## Amino acids and acylcarnitines in first-trimester plasma of women with overweight or obesity who did not develop gestational diabetes

Fasting plasma was collected at 10–16 weeks of gestation from pregnant women with overweight or obesity in a lifestyle-intervention trial who did not later develop gestational diabetes. A targeted positive-mode HILIC LC-MS/MS panel measured amino acids, acylcarnitines, choline-related compounds, purines and other polar metabolites. Acylcarnitines carry fatty acids into mitochondria, and their plasma levels reflect fatty acid oxidation.

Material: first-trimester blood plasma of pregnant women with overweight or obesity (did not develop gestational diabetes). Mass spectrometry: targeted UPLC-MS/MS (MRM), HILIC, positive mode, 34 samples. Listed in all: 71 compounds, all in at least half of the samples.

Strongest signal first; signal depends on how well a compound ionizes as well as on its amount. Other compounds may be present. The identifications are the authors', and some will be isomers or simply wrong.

Betaine; Glutamine; Lysine; Histidine; CAR 2:0; Leucine; trans-4-Hydroxyproline; Proline; Isoleucine; Valine; Choline; Carnitine; Arginine; Phenylalanine; Tryptophan; Creatine; Alanine; Creatinine; ADMA; SDMA; CAR 4:0; Dimethylglycine.
Methionine; CAR 3:0; Ornithine; CAR 18:1; Tyrosine; Asparagine; Citrulline; Aspartic acid; CAR 16:0; Serine; Glucosamine; Acetylcholine; Glutamic acid; Glycerophosphocholine; Threonine; Taurine; Uracil; Ureidopropionic acid; CAR 18:2; Monosaccharides; CAR 12:1; CAR 10:0.
3-Hydroxyanthranilic acid; CAR 12:0; Nicotinamide; Serotonin; CAR 8:1; CAR 16:1; Thyroxine; CAR 10:1; Xanthosine; N-Monomethylarginine; CAR 14:1; CAR 8:0; Hypoxanthine; CAR DC3:0; CAR 6:0;OH; CAR DC5:0;3Me; CAR DC5:0; CAR 14:0; 5-Hydroxyindoleacetic acid; Allantoin; Cytidine; IMP.
Kynurenic acid; CAR 16:1;OH; Glycine; Inosine; Triiodothyronine.

Betaine, glutamine, lysine and histidine lead the list, with the branched-chain amino acids and acetylcarnitine (CAR 2:0) also near the top. Acetylcarnitine is the most prominent acylcarnitine, and the long-chain species CAR 18:1 and CAR 16:0 follow well behind it. Glycine ranks near the bottom even though it is abundant in plasma, which probably reflects poor detection by this assay.